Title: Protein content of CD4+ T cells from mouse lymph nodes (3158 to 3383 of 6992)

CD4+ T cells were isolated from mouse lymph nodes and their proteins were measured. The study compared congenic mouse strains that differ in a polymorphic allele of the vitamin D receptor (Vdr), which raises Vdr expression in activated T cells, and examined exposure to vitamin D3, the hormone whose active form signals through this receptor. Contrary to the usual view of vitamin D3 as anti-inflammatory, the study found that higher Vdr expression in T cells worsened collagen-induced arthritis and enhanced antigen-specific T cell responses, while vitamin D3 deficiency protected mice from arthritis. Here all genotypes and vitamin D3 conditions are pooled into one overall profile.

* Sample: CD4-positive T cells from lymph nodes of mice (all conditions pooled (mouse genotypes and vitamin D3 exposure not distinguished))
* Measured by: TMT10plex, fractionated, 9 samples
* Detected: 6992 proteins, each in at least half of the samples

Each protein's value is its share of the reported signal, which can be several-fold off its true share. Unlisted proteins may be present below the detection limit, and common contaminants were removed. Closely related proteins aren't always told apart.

Dhcr7 (7-dehydrocholesterol reductase): 70 ppm; Sgo2a (Shugoshin 2A): 70 ppm; Hacd3 (Very-long-chain (3R)-3-hydroxyacyl-CoA dehydratase 3): 70 ppm; Cdkn1b (Cyclin-dependent kinase inhibitor 1B): 70 ppm; Tnfrsf9 (Tumor necrosis factor receptor superfamily member 9): 70 ppm; Mrps34 (Small ribosomal subunit protein mS34): 70 ppm; Ralgapa1 (Ral GTPase-activating protein subunit alpha-1): 70 ppm; Itpr2 (Inositol 1,4,5-trisphosphate-gated calcium channel ITPR2): 70 ppm; Rhof (Rho-related GTP-binding protein RhoF): 70 ppm; Dyrk1a (Dual specificity tyrosine-phosphorylation-regulated kinase 1A): 70 ppm; Tiam1 (Rho guanine nucleotide exchange factor TIAM1): 70 ppm; Dnajc19 (Mitochondrial import inner membrane translocase subunit TIM14): 69 ppm; Nsmce3 (Non-structural maintenance of chromosomes element 3 homolog): 69 ppm; Pik3c2a (Phosphatidylinositol 4-phosphate 3-kinase C2 domain-containing subunit alpha): 69 ppm; Akr1e2 (1,5-anhydro-D-fructose reductase): 69 ppm; Mrpl4 (Large ribosomal subunit protein uL4m): 69 ppm; Fto (Alpha-ketoglutarate-dependent dioxygenase FTO): 69 ppm.
Cdca7l (Cell division cycle-associated 7-like protein): 69 ppm; Mios (GATOR2 complex protein MIOS): 69 ppm; Polr2j (DNA-directed RNA polymerase II subunit RPB11): 69 ppm; Nsdhl (Sterol-4-alpha-carboxylate 3-dehydrogenase, decarboxylating): 69 ppm; Ppil3 (Peptidyl-prolyl cis-trans isomerase-like 3): 69 ppm; Brpf1 (Bromodomain and PHD finger containing, 1): 69 ppm; Galnt2 (Polypeptide N-acetylgalactosaminyltransferase 2): 69 ppm; Trappc12 (Trafficking protein particle complex subunit 12): 69 ppm; Sar1b (Small COPII coat GTPase SAR1B): 69 ppm; Gga1 (ADP-ribosylation factor-binding protein GGA1): 69 ppm; Ap1s1 (AP-1 complex subunit sigma-1A): 69 ppm; Dsn1 (Kinetochore-associated protein DSN1 homolog): 69 ppm; Birc5 (Baculoviral IAP repeat-containing protein 5): 69 ppm; Fcf1 (rRNA-processing protein FCF1 homolog): 69 ppm; Uap1l1 (UDP-N-acetylhexosamine pyrophosphorylase-like protein 1): 69 ppm; Mpc2 (Mitochondrial pyruvate carrier 2): 69 ppm; Nol12 (Nucleolar protein 12): 69 ppm.
Ggps1 (Geranylgeranyl pyrophosphate synthase): 69 ppm; Hectd3 (E3 ubiquitin-protein ligase HECTD3): 69 ppm; Pms1 (PMS1 homolog 1, mismatch repair system component): 69 ppm; Atg5 (Autophagy protein 5): 69 ppm; Ifi205a (Interferon-activable protein 205-A): 69 ppm; Mapk9 (Mitogen-activated protein kinase 9): 68 ppm; Ube2g1 (Ubiquitin-conjugating enzyme E2 G1): 68 ppm; Adnp2 (Activity-dependent neuroprotector homeobox protein 2): 68 ppm; Pno1 (RNA-binding protein PNO1): 68 ppm; Med14 (Mediator of RNA polymerase II transcription subunit 14): 68 ppm; Oxnad1 (Oxidoreductase NAD-binding domain-containing protein 1): 68 ppm; Ciao1 (Probable cytosolic iron-sulfur protein assembly protein CIAO1): 68 ppm; Cdk9 (Cyclin-dependent kinase 9): 68 ppm; Ddi2 (Protein DDI1 homolog 2): 68 ppm; Lef1 (Lymphoid enhancer-binding factor 1): 68 ppm; Ascc1 (Activating signal cointegrator 1 complex subunit 1): 68 ppm; Eny2 (Transcription and mRNA export factor ENY2): 68 ppm.
Ivns1abp (Influenza virus NS1A-binding protein homolog): 68 ppm; Elmo2 (Engulfment and cell motility protein 2): 68 ppm; Rmnd5a (E3 ubiquitin-protein ligase RMND5A): 68 ppm; Foxred1 (FAD-dependent oxidoreductase domain-containing protein 1): 68 ppm; Yars2 (Tyrosine--tRNA ligase, mitochondrial): 68 ppm; Smarcal1 (SWI/SNF-related matrix-associated actin-dependent regulator of chromatin subfamily A-like protein 1): 68 ppm; Khnyn (Protein KHNYN): 68 ppm; Map4k1 (Mitogen-activated protein kinase kinase kinase kinase 1): 68 ppm; Parl (Presenilin-associated rhomboid-like protein, mitochondrial): 68 ppm; Rint1 (RAD50-interacting protein 1): 68 ppm; Tbc1d10c (Carabin): 68 ppm; Ube2h (Ubiquitin-conjugating enzyme E2 H): 68 ppm; Akap8l (A-kinase anchor protein 8-like): 68 ppm; Bag5 (BAG family molecular chaperone regulator 5): 68 ppm; Nipsnap3b (Protein NipSnap homolog 3B): 68 ppm; Ifrd1 (Interferon-related developmental regulator 1): 68 ppm; Fancd2 (Fanconi anemia group D2 protein homolog): 68 ppm.
Rsu1 (Ras suppressor protein 1): 68 ppm; Fam133b (Protein FAM133B): 67 ppm; Bphl (Serine hydrolase BPHL): 67 ppm; Hars2 (Histidine--tRNA ligase, mitochondrial): 67 ppm; Pkn2 (Serine/threonine-protein kinase N2): 67 ppm; Synj2bp (Synaptojanin-2-binding protein): 67 ppm; Mboat7 (Membrane-bound acylglycerophosphatidylinositol O-acyltransferase MBOAT7): 67 ppm; Apoo (MICOS complex subunit Mic26): 67 ppm; Cops6 (COP9 signalosome complex subunit 6): 67 ppm; Txlng (Gamma-taxilin): 67 ppm; Arfgap1 (ADP-ribosylation factor GTPase-activating protein 1): 67 ppm; Casp1 (Caspase-1): 67 ppm; Ndufb3 (NADH dehydrogenase [ubiquinone] 1 beta subcomplex subunit 3): 67 ppm; Tbc1d10a (TBC1 domain family member 10A): 67 ppm; Ccna2 (Cyclin-A2): 67 ppm; Serinc3 (Serine incorporator 3): 67 ppm; Dis3l (DIS3-like exonuclease 1): 67 ppm.
Cdk2 (Cyclin-dependent kinase 2): 67 ppm; Peak1 (Inactive tyrosine-protein kinase PEAK1): 67 ppm; Golga4 (Golgin subfamily A member 4): 67 ppm; Spg7 (Mitochondrial inner membrane m-AAA protease component paraplegin): 67 ppm; Afdn (Afadin): 67 ppm; Faim (Fas apoptotic inhibitory molecule 1): 67 ppm; Tamm41 (Phosphatidate cytidylyltransferase, mitochondrial): 67 ppm; Ndufa6 (NADH dehydrogenase [ubiquinone] 1 alpha subcomplex subunit 6): 67 ppm; Mtmr1 (Phosphatidylinositol-3-phosphate phosphatase MTMR1): 67 ppm; Agap2 (Arf-GAP with GTPase, ANK repeat and PH domain-containing protein 2): 66 ppm; Gclm (Glutamate--cysteine ligase regulatory subunit): 66 ppm; Cbx4 (E3 SUMO-protein ligase CBX4): 66 ppm; Ccnl1 (Cyclin-L1): 66 ppm; Ube2r2 (Ubiquitin-conjugating enzyme E2 R2): 66 ppm; Tbcc (Tubulin-specific chaperone C): 66 ppm; Mtmr3 (Phosphatidylinositol-3,5-bisphosphate 3-phosphatase MTMR3): 66 ppm; Actr1b (Beta-centractin): 66 ppm.
Kpna3 (Importin subunit alpha-4): 66 ppm; Strn3 (Striatin-3): 66 ppm; Cdca5 (Sororin): 66 ppm; Trappc11 (Trafficking protein particle complex subunit 11): 66 ppm; Ccdc134 (Coiled-coil domain-containing protein 134): 66 ppm; Cers2 (Ceramide synthase 2): 66 ppm; Lnpk (Endoplasmic reticulum junction formation protein lunapark): 66 ppm; Trappc6b (Trafficking protein particle complex subunit 6B): 66 ppm; Slc7a1 (High affinity cationic amino acid transporter 1): 66 ppm; Abcc1 (Multidrug resistance-associated protein 1): 66 ppm; Zc3h7a (Zinc finger CCCH type containing 7 A): 66 ppm; Tgs1 (Trimethylguanosine synthase): 66 ppm; Nup43 (Nucleoporin Nup43): 65 ppm; Gtpbp2 (GTP-binding protein 2): 65 ppm; Men1 (Menin): 65 ppm; D8Ertd738e (Leydig cell tumor 10 kDa protein homolog): 65 ppm; Dnaaf5 (Dynein axonemal assembly factor 5): 65 ppm.
Snrpf (Small nuclear ribonucleoprotein F): 65 ppm; Ksr1 (Kinase suppressor of Ras 1): 65 ppm; Atg4b (Cysteine protease ATG4B): 65 ppm; Dcun1d5 (DCN1-like protein 5): 65 ppm; Npat (Protein NPAT): 65 ppm; Scamp3 (Secretory carrier-associated membrane protein 3): 65 ppm; Mcl1 (Induced myeloid leukemia cell differentiation protein Mcl-1 homolog): 65 ppm; Taf6 (Transcription initiation factor TFIID subunit 6): 65 ppm; Trpv2 (Transient receptor potential cation channel subfamily V member 2): 65 ppm; Ciz1 (CDKN1A interacting zinc finger protein 1): 65 ppm; Vezf1 (Vascular endothelial zinc finger 1): 65 ppm; Igbp1 (Immunoglobulin-binding protein 1): 65 ppm; Nol7 (U3 small nucleolar RNA-associated protein NOL7): 65 ppm; Pnpo (Pyridoxine-5'-phosphate oxidase): 65 ppm; Supt4h1b/Supt4h1a (Transcription elongation factor SPT4-B): 65 ppm; Mettl14 (N(6)-adenosine-methyltransferase non-catalytic subunit METTL14): 65 ppm; Gadd45gip1 (Large ribosomal subunit protein mL64): 65 ppm.
Cytip (Cytohesin-interacting protein): 65 ppm; Aup1 (Lipid droplet-regulating VLDL assembly factor AUP1): 65 ppm; Mob1a/Mob1b (MOB kinase activator 1A): 64 ppm; Thap12 (52 kDa repressor of the inhibitor of the protein kinase): 64 ppm; Ddx3y (ATP-dependent RNA helicase DDX3Y): 64 ppm; Mideas (Mitotic deacetylase associated SANT domain protein): 64 ppm; Clns1a (Methylosome subunit pICln): 64 ppm; Cyb5b (Cytochrome b5 type B): 64 ppm; Trim24 (Transcription intermediary factor 1-alpha): 64 ppm; Gcc1 (GRIP and coiled-coil domain-containing protein 1): 64 ppm; Lsm6 (U6 snRNA-associated Sm-like protein LSm6): 64 ppm; Ndufc2 (NADH dehydrogenase [ubiquinone] 1 subunit C2): 64 ppm; Ube2q1 (Ubiquitin-conjugating enzyme E2 Q1): 64 ppm; Actr8 (Actin-related protein 8): 64 ppm; Aebp2 (Zinc finger protein AEBP2): 64 ppm; Nom1 (Nucleolar MIF4G domain-containing protein 1): 64 ppm; Coro2a (Coronin-2A): 64 ppm.
Ctsc (Dipeptidyl peptidase 1): 64 ppm; Cep152 (Centrosomal protein of 152 kDa): 64 ppm; Pafah1b2 (Platelet-activating factor acetylhydrolase IB subunit alpha2): 64 ppm; Wdr91 (WD repeat-containing protein 91): 64 ppm; Zfp292 (Zinc finger protein 292): 64 ppm; Ttc4 (Tetratricopeptide repeat protein 4): 64 ppm; Mbd1 (Methyl-CpG-binding domain protein 1): 64 ppm; Pex14 (Peroxisomal membrane protein PEX14): 64 ppm; Osbpl11 (Oxysterol-binding protein-related protein 11): 64 ppm; Icos (Inducible T-cell costimulator): 64 ppm; H6pd (GDH/6PGL endoplasmic bifunctional protein): 64 ppm; Fadd (FAS-associated death domain protein): 63 ppm; Dhrs7 (Dehydrogenase/reductase SDR family member 7): 63 ppm; Dera (Deoxyribose-phosphate aldolase): 63 ppm; Rabgef1 (Rab5 GDP/GTP exchange factor): 63 ppm; Vma22 (Vacuolar ATPase assembly protein VMA22): 63 ppm; Ifit1 (Antiviral innate immune response effector IFIT1): 63 ppm.
Cul4a (Cullin-4A): 63 ppm; Ap1g2 (AP-1 complex subunit gamma-like 2): 63 ppm; Tmco1 (Calcium load-activated calcium channel): 63 ppm; Tpm3 (Tropomyosin alpha-3 chain): 63 ppm; Pcyt1a (Choline-phosphate cytidylyltransferase A): 63 ppm; H2bc26/H2bu2 (Histone H2B type 3-B): 63 ppm; Herc1 (HECT-type E3 ubiquitin transferase): 63 ppm; Gins3 (DNA replication complex GINS protein PSF3): 63 ppm; Atp5if1 (ATPase inhibitor, mitochondrial): 63 ppm; Ranbp9 (Ran-binding protein 9): 63 ppm; Sdhc (Succinate dehydrogenase cytochrome b560 subunit, mitochondrial): 63 ppm; Nras (GTPase NRas): 63 ppm; Add3 (Gamma-adducin): 63 ppm; Galnt1 (Polypeptide N-acetylgalactosaminyltransferase 1): 63 ppm; Hdhd2 (Haloacid dehalogenase-like hydrolase domain-containing protein 2): 63 ppm; Ybx3 (Y-box-binding protein 3): 63 ppm; Trappc9 (Trafficking protein particle complex subunit 9): 63 ppm.
Poglut2 (Protein O-glucosyltransferase 2): 62 ppm; Srcap (Snf2-related CREBBP activator protein): 62 ppm; Tnfrsf18 (Tumor necrosis factor receptor superfamily member 18): 62 ppm; Eipr1 (EARP and GARP complex-interacting protein 1): 62 ppm; Marcksl1 (MARCKS-related protein): 62 ppm; Macrod1 (ADP-ribose glycohydrolase MACROD1): 62 ppm; Xpo6 (Exportin-6): 62 ppm; Lsm12 (Protein LSM12): 62 ppm; Smad4 (Mothers against decapentaplegic homolog 4): 62 ppm; Mrpl40 (Large ribosomal subunit protein mL40): 62 ppm; Tyw1 (S-adenosyl-L-methionine-dependent tRNA 4-demethylwyosine synthase TYW1): 62 ppm; Strn4 (Striatin-4): 62 ppm; Chek1 (Serine/threonine-protein kinase Chk1): 62 ppm; Ctu1 (Cytoplasmic tRNA 2-thiolation protein 1): 62 ppm; Polr1g (DNA-directed RNA polymerase I subunit RPA34): 62 ppm; Gcfc2 (Intron Large complex component GCFC2): 62 ppm; Ncaph2 (Condensin-2 complex subunit H2): 62 ppm.
Melk (Maternal embryonic leucine zipper kinase): 62 ppm; Sh2d2a (SH2 domain-containing protein 2A): 62 ppm; Sptlc1 (Serine palmitoyltransferase 1): 62 ppm; Xdh (Xanthine dehydrogenase/oxidase): 62 ppm; Rnaset2 (Ribonuclease T2): 62 ppm; Jmjd1c (Probable JmjC domain-containing histone demethylation protein 2C): 62 ppm; Sdf2l1 (Stromal cell-derived factor 2-like protein 1): 62 ppm; Cops8 (COP9 signalosome complex subunit 8): 62 ppm; Rcsd1 (CapZ-interacting protein): 62 ppm; Hccs (Holocytochrome c-type synthase): 62 ppm; Mink1 (Misshapen-like kinase 1): 62 ppm; Cxxc1 (CXXC-type zinc finger protein 1): 62 ppm; Fbxw11 (F-box/WD repeat-containing protein 11): 62 ppm; Nsun5 (28S rRNA (cytosine-C(5))-methyltransferase): 62 ppm; Otud6b (Deubiquitinase OTUD6B): 62 ppm; Suds3 (Sin3 histone deacetylase corepressor complex component SDS3): 62 ppm; Lrch4 (Leucine-rich repeat and calponin homology domain-containing protein 4): 61 ppm.
Gripap1 (GRIP1-associated protein 1): 61 ppm; Chmp3 (Charged multivesicular body protein 3): 61 ppm; Plcd1 (1-phosphatidylinositol 4,5-bisphosphate phosphodiesterase delta-1): 61 ppm; Ppox (Protoporphyrinogen oxidase): 61 ppm; Adpgk (ADP-dependent glucokinase): 61 ppm.